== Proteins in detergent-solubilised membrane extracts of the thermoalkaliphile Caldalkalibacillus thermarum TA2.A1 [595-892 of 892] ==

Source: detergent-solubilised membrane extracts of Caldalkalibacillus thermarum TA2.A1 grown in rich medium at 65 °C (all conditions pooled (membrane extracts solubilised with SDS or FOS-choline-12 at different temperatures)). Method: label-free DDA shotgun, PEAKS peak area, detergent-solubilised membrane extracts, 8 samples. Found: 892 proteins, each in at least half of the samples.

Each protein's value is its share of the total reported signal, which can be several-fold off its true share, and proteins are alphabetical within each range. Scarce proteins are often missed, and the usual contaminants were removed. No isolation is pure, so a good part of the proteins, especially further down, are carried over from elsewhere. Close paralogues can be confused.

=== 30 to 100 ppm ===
- QZT32486.1, M20 peptidase aminoacylase family protein
- QZT32535.1, 7-cyano-7-deazaguanine synthase QueC
- QZT32580.1, D-alanine--D-alanine ligase
- QZT32587.1, L-seryl-tRNA(Sec) selenium transferase
- QZT32589.1, DUF1444 domain-containing protein
- QZT32595.1, ABC-ATPase domain-containing protein
- QZT32599.1, phosphoglycerate dehydrogenase
- QZT32631.1, ribosome biogenesis GTPase Der
- QZT32642.1, Xaa-Pro peptidase family protein
- QZT32669.1, sigma 54-interacting transcriptional regulator
- QZT32680.1, M20/M25/M40 family metallo-hydrolase
- QZT32722.1, histidinol-phosphate transaminase
- QZT32729.1, ubiquinol-cytochrome c reductase iron-sulfur subunit
- QZT32736.1, methylglyoxal synthase
- QZT32741.1, pantoate--beta-alanine ligase
- QZT32788.1, carboxypeptidase M32
- QZT32803.1, ribosome small subunit-dependent GTPase A
- QZT32816.1, beta-ketoacyl-ACP synthase II
- QZT32827.1, signal peptidase I
- QZT32846.1, type 1 glutamine amidotransferase
- QZT32865.1, (S)-benzoin forming benzil reductase
- QZT32870.1, radical SAM protein
- QZT32887.1, nitronate monooxygenase
- QZT32889.1, thiol peroxidase
- QZT32925.1
- QZT32938.1, DNA mismatch repair endonuclease MutL
- QZT32951.1, L-threonine 3-dehydrogenase
- QZT32985.1, transcription termination factor NusA
- QZT32993.1, ribosome recycling factor
- QZT33011.1, response regulator
- QZT33017.1, hypothetical protein HUR95_11840
- QZT33021.1, flagellar motor switch protein FliG
- QZT33029.1, FADH(2)-oxidizing methylenetetrahydrofolate--tRNA-(uracil(54)-C(5))-methyltransferase TrmFO
- QZT33087.1, RluA family pseudouridine synthase
- QZT33098.1, YggS family pyridoxal phosphate-dependent enzyme
- QZT33103.1, arginine--tRNA ligase
- QZT33114.1, UDP-N-acetylmuramoyl-L-alanine--D-glutamate ligase
- QZT33116.1, UDP-N-acetylmuramoyl-L-alanyl-D-glutamate--2 6-diaminopimelate ligase
- QZT33135.1, PDZ domain-containing protein
- QZT33153.1, bifunctional diaminohydroxyphosphoribosylaminopyrimidine deaminase/5-amino-6-(5-phosphoribosylamino)uracil reductase RibD
- QZT33163.1, pyrimidine-nucleoside phosphorylase
- QZT33166.1, phosphopentomutase
- QZT33185.1, DUF1054 domain-containing protein
- QZT33196.1, acetoin utilization AcuB family protein
- QZT33261.1, ABC transporter ATP-binding protein
- QZT33285.1, oxygen-insensitive NADPH nitroreductase
- QZT33289.1, metallophosphoesterase
- QZT33291.1, ectoine/hydroxyectoine ABC transporter ATP-binding protein EhuA
- QZT33293.1, ectoine/hydroxyectoine ABC transporter substrate-binding protein EhuB
- QZT33333.1, TrkA family potassium uptake protein
- QZT33347.1, esterase family protein
- QZT33372.1, rRNA maturation RNase YbeY
- QZT33386.1, twin-arginine translocation signal domain-containing protein
- QZT33396.1, 16S rRNA (uracil(1498)-N(3))-methyltransferase
- QZT33397.1, 50S ribosomal protein L11 methyltransferase
- QZT33407.1, DNA polymerase III subunit delta
- QZT33408.1, zf-HC2 domain-containing protein
- QZT33414.1, leucine--tRNA ligase
- QZT33415.1, ribosome silencing factor
- QZT33458.1, O-methyltransferase
- QZT33476.1, bifunctional (p)ppGpp synthetase/guanosine-3' 5'-bis(diphosphate) 3'-pyrophosphohydrolase
- QZT33480.1, protein translocase subunit SecF
- QZT33491.1, crossover junction endodeoxyribonuclease RuvC
- QZT33526.1, bifunctional folylpolyglutamate synthase/dihydrofolate synthase
- QZT33621.1, electron transfer flavoprotein subunit beta/FixA family protein
- QZT33622.1, enoyl-CoA hydratase
- QZT33642.1, cadmium-translocating P-type ATPase
- QZT33657.1, DUF4365 domain-containing protein
- QZT33662.1, hypothetical protein HUR95_15765
- QZT33698.1, hypothetical protein HUR95_15975
- QZT33706.1, hypothetical protein HUR95_16025
- QZT33733.1, bifunctional cystathionine gamma-lyase/homocysteine desulfhydrase
- QZT33737.1, TIGR01457 family HAD-type hydrolase
- QZT33757.1, SUF system NifU family Fe-S cluster assembly protein
- QZT33791.1, FAD-dependent oxidoreductase
- QZT33798.1, bifunctional adenosylcobinamide kinase/adenosylcobinamide-phosphate guanylyltransferase
- QZT33802.1, adenosylcobinamide-phosphate synthase CbiB
- QZT33803.1, adenosylcobinamide amidohydrolase
- QZT33821.1, biotin synthase BioB
- QZT33834.1, cobalt-precorrin-5B (C(1))-methyltransferase
- QZT33844.1, S9 family peptidase
- QZT33863.1, alpha/beta fold hydrolase
- QZT33883.1, 2 3-bisphosphoglycerate-independent phosphoglycerate mutase
- QZT33888.1, RNA polymerase factor sigma-54
- QZT33938.1, chemotaxis protein CheW
- QZT34020.1, tetratricopeptide repeat protein
- QZT34027.1, response regulator transcription factor
- QZT34062.1, nucleotidyltransferase domain-containing protein
- QZT34068.1, glutathione ABC transporter substrate-binding protein
- QZT34081.1, MMPL family transporter
- QZT34129.1, alanine:cation symporter family protein
- QZT34181.1, ribose 5-phosphate isomerase B
- QZT34193.1, UDP-N-acetylglucosamine 1-carboxyvinyltransferase
- QZT34200.1, 3-hydroxybutyryl-CoA dehydrogenase
- QZT34204.1, DEAD/DEAH box helicase
- QZT34238.1, AMP-binding protein
- QZT34244.1, GNAT family N-acetyltransferase
- QZT34246.1, NADP-dependent phosphogluconate dehydrogenase
- QZT34265.1, single-stranded DNA-binding protein
- QZT34268.1, CoA transferase subunit A
- QZT34272.1, BMC domain-containing protein
- QZT34276.1, class II aldolase/adducin family protein
- QZT34284.1, DUF951 domain-containing protein
- QZT34302.1, DNA topoisomerase (ATP-hydrolyzing) subunit B
- QZT34307.1, DNA gyrase subunit A
- QZT34310.1, IMP dehydrogenase
- QZT34322.1, DNA polymerase III subunit gamma/tau
- QZT34331.1, DNA polymerase III subunit delta'
- QZT34376.1, 2-amino-4-hydroxy-6-hydroxymethyldihydropteridine diphosphokinase
- QZT34382.1, cysteine desulfurase
- QZT34385.1, quinolinate synthase NadA
- QZT34391.1, DNA repair protein RadA
- QZT34392.1, DNA integrity scanning diadenylate cyclase DisA
- QZT34444.1, translation initiation factor IF-1
- QZT34462.1, TRAP transporter substrate-binding protein
- QZT34487.1, 1 2-phenylacetyl-CoA epoxidase subunit A
- QZT34518.1, DEAD/DEAH box helicase
- QZT34533.1, energy-coupling factor ABC transporter ATP-binding protein
- QZT34534.1, homoserine O-succinyltransferase
- QZT34540.1, acyl--CoA ligase
- QZT34600.1, glutamine-hydrolyzing GMP synthase
- QZT34617.1, phosphoribosylformylglycinamidine cyclo-ligase
- QZT34634.1, amidohydrolase family protein
- QZT34702.1, glycine/betaine/sarcosine/D-proline family reductase selenoprotein B
- QZT34718.1, ATP-binding cassette domain-containing protein
- QZT34767.1, tRNA (uridine(34)/cytosine(34)/5-carboxymethylaminomethyluridine(34)-2'-O)-methyltransferase TrmL
- QZT34768.1, HAD family hydrolase
- QZT34810.1, PAS domain S-box protein
- QZT34827.1, NAD-dependent succinate-semialdehyde dehydrogenase
- QZT34842.1, histidine kinase
- QZT34843.1, molybdopterin-dependent oxidoreductase
- QZT34895.1, formate--tetrahydrofolate ligase
- QZT34916.1, ATP-binding cassette domain-containing protein
- QZT34922.1, glycine betaine/L-proline ABC transporter ATP-binding protein
- QZT34928.1, DsbA family protein
- QZT34937.1, Cof-type HAD-IIB family hydrolase
- QZT34969.1, acetolactate synthase large subunit
- QZT34972.1, 2-isopropylmalate synthase
- QZT34974.1, 3-isopropylmalate dehydratase large subunit
- QZT34984.1, M42 family metallopeptidase
- QZT35004.1, tetraprenyl-beta-curcumene synthase family protein
- QZT35041.1, IS1380 family transposase
- QZT35054.1, aminopeptidase
- QZT35062.1, tyrosine--tRNA ligase
- QZT35094.1, Xaa-Pro peptidase family protein
- QZT35104.1, EcsC family protein
- QZT35106.1, adaptor protein MecA
- QZT35145.1, multicopper oxidase family protein
- QZT35172.1, metal-sensitive transcriptional regulator
- QZT35190.1, DUF2220 domain-containing protein
- QZT35206.1, AAA family ATPase
- QZT35213.1, EAL domain-containing protein
- QZT35262.1, aminotransferase class V-fold PLP-dependent enzyme
- QZT35265.1, AbrB/MazE/SpoVT family DNA-binding domain-containing protein
- QZT35266.1, TatD family hydrolase
- QZT35276.1, phenylacetic acid degradation operon negative regulatory protein PaaX
- QZT35277.1, PaaI family thioesterase
- QZT35301.1, ABC transporter ATP-binding protein/permease
- QZT35345.1, branched-chain-amino-acid transaminase
- QZT35363.1, helicase-exonuclease AddAB subunit AddB
- QZT35373.1, 2 3 4 5-tetrahydropyridine-2 6-dicarboxylate N-acetyltransferase
- QZT35383.1, polyprenyl synthetase family protein
- QZT35400.1, L-serine ammonia-lyase iron-sulfur-dependent subunit alpha
- QZT35495.1, leucyl aminopeptidase
- QZT35507.1, YutD family protein

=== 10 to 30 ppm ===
- QZT32506.1, GyrI-like domain-containing protein
- QZT32525.1, NAD-dependent deacylase
- QZT32625.1, 30S ribosomal protein S1
- QZT32638.1, DUF1385 domain-containing protein
- QZT32670.1, phosphate butyryltransferase
- QZT32677.1, methylmalonyl-CoA mutase family protein
- QZT32707.1, GTP cyclohydrolase I FolE
- QZT32734.1, YitT family protein
- QZT32739.1, biotin--[acetyl-CoA-carboxylase] ligase
- QZT32776.1, aspartate carbamoyltransferase catalytic subunit
- QZT32801.1, 16S rRNA (cytosine(967)-C(5))-methyltransferase RsmB
- QZT32856.1, o-succinylbenzoate--CoA ligase
- QZT32907.1, MBL fold metallo-hydrolase
- QZT32934.1, BrxA/BrxB family bacilliredoxin
- QZT32964.1, insulinase family protein
- QZT32965.1, insulinase family protein
- QZT32966.1, DNA translocase FtsK
- QZT32978.1, bifunctional riboflavin kinase/FAD synthetase
- QZT32979.1, tRNA pseudouridine(55) synthase TruB
- QZT32983.1, YlxQ family RNA-binding protein
- QZT32986.1, ribosome maturation factor RimP
- QZT32987.1, PolC-type DNA polymerase III
- QZT32992.1, isoprenyl transferase
- QZT33034.1, DNA/RNA nuclease SfsA
- QZT33137.1, pantetheine-phosphate adenylyltransferase
- QZT33155.1, diaminopimelate decarboxylase
- QZT33178.1, pyridoxamine 5'-phosphate oxidase family protein
- QZT33200.1, iron-sulfur cluster repair di-iron protein
- QZT33224.1, IS1380 family transposase
- QZT33246.1, M23 family metallopeptidase
- QZT33278.1, hypothetical protein HUR95_13430
- QZT33312.1, 5-formyltetrahydrofolate cyclo-ligase
- QZT33338.1, redoxin domain-containing protein
- QZT33352.1, cyclase family protein
- QZT33359.1, class I SAM-dependent methyltransferase
- QZT33363.1, DNA primase
- QZT33365.1, glycine--tRNA ligase subunit beta
- QZT33387.1, 4Fe-4S dicluster domain-containing protein
- QZT33419.1, ribosome biogenesis GTPase YqeH
- QZT33422.1, Na+/H+ antiporter subunit A
- QZT33429.1, homoserine dehydrogenase
- QZT33468.1, cysteine desulfurase
- QZT33475.1, D-tyrosyl-tRNA(Tyr) deacylase
- QZT33519.1, type II secretion system F family protein
- QZT33559.1, SDR family oxidoreductase
- QZT33572.1, electron transfer flavoprotein subunit beta/FixA family protein
- QZT33589.1, ABC transporter substrate-binding protein
- QZT33651.1, DUF951 domain-containing protein
- QZT33695.1, thymidine kinase
- QZT33704.1, replication-relaxation family protein
- QZT33747.1, FAD-dependent thymidylate synthase
- QZT33750.1, bifunctional metallophosphatase/5'-nucleotidase
- QZT33768.1, 5-oxoprolinase subunit PxpB
- QZT33769.1, biotin-dependent carboxyltransferase family protein
- QZT33792.1, electron transfer flavoprotein subunit alpha/FixB family protein
- QZT33796.1, cob(I)yrinic acid a c-diamide adenosyltransferase
- QZT33826.1, heme ABC transporter ATP-binding protein
- QZT33882.1, phosphopyruvate hydratase
- QZT34024.1, DegV family protein
- QZT34028.1, sensor histidine kinase
- QZT34100.1, 3D-(3 5/4)-trihydroxycyclohexane-1 2-dione acylhydrolase (decyclizing)
- QZT34130.1, amidohydrolase
- QZT34164.1, NADH-quinone oxidoreductase subunit A
- QZT34196.1, CTP synthase
- QZT34198.1, TetR/AcrR family transcriptional regulator
- QZT34207.1, D-cysteine desulfhydrase family protein
- QZT34254.1, cell wall metabolism sensor histidine kinase WalK
- QZT34269.1, CoA-disulfide reductase
- QZT34289.1, 16S rRNA (guanine(527)-N(7))-methyltransferase RsmG
- QZT34329.1, dTMP kinase
- QZT34366.1, hypoxanthine phosphoribosyltransferase
- QZT34492.1, hypothetical protein HUR95_03680
- QZT34582.1, tRNA (adenosine(37)-N6)-threonylcarbamoyltransferase complex transferase subunit TsaD
- QZT34596.1, MoxR family ATPase
- QZT34606.1, uracil-DNA glycosylase
- QZT34620.1, phosphoribosylamine--glycine ligase
- QZT34638.1, DNA helicase PcrA
- QZT34659.1, amino acid ABC transporter ATP-binding protein
- QZT34682.1, D-glycerate dehydrogenase
- QZT34690.1, A/G-specific adenine glycosylase
- QZT34753.1, TIGR02556 family CRISPR-associated protein
- QZT34754.1, type I-B CRISPR-associated protein Cas5b
- QZT34811.1, dUTP diphosphatase
- QZT34820.1, M55 family metallopeptidase
- QZT34841.1, LytTR family DNA-binding domain-containing protein
- QZT34844.1, M3 family oligoendopeptidase
- QZT34912.1, SDR family oxidoreductase
- QZT34917.1, ABC transporter permease subunit
- QZT34943.1, acyl-CoA thioesterase
- QZT34973.1, 3-isopropylmalate dehydrogenase
- QZT34995.1, selenide water dikinase SelD
- QZT35061.1, transglycosylase domain-containing protein
- QZT35065.1, DUF1446 domain-containing protein
- QZT35096.1, NAD kinase
- QZT35111.1, PLP-dependent aminotransferase family protein
- QZT35164.1, 4-hydroxythreonine-4-phosphate dehydrogenase PdxA
- QZT35171.1, WYL domain-containing protein
- QZT35245.1, RraA family protein
- QZT35287.1, CopG family ribbon-helix-helix protein
- QZT35293.1, amidophosphoribosyltransferase
- QZT35324.1, response regulator
- QZT35470.1, helix-turn-helix transcriptional regulator

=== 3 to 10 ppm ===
- QZT32487.1, o-succinylbenzoate synthase
- QZT32518.1, class I SAM-dependent methyltransferase
- QZT32530.1, tRNA (guanosine(46)-N7)-methyltransferase TrmB
- QZT32606.1, LLM class flavin-dependent oxidoreductase
- QZT32779.1, carbamoyl-phosphate synthase large subunit
- QZT32809.1, ATP-dependent DNA helicase RecG
- QZT33010.1, flagellar biosynthetic protein FliO
- QZT33013.1, flagellar motor switch protein FliM
- QZT33160.1, anti-sigma F factor
- QZT33175.1, MBL fold metallo-hydrolase
- QZT33221.1, AAA family ATPase
- QZT33283.1, radical SAM/CxCxxxxC motif protein YfkAB
- QZT33553.1, quinone oxidoreductase
- QZT33600.1, excinuclease ABC subunit UvrC
- QZT33602.1, RimK family alpha-L-glutamate ligase
- QZT33819.1, 8-amino-7-oxononanoate synthase
- QZT33884.1, triose-phosphate isomerase
- QZT34220.1, IS200/IS605 family element transposase accessory protein TnpB
- QZT34291.1, tRNA uridine-5-carboxymethylaminomethyl(34) synthesis GTPase MnmE
- QZT34489.1, phenylacetate-CoA oxygenase subunit PaaC
- QZT34626.1, 2-dehydropantoate 2-reductase
- QZT34657.1, nitrilase
- QZT34668.1, histidine phosphatase family protein
- QZT34725.1, argininosuccinate synthase
- QZT34755.1, CRISPR-associated helicase/endonuclease Cas3
- QZT34801.1, aminotransferase A
- QZT34938.1, DNA polymerase III subunit alpha
- QZT35254.1, aminotransferase class I/II-fold pyridoxal phosphate-dependent enzyme
- QZT35270.1, tRNA dihydrouridine synthase DusB
- QZT35281.1, enoyl-CoA hydratase/isomerase family protein
- QZT35298.1, 23S rRNA (uracil(1939)-C(5))-methyltransferase RlmD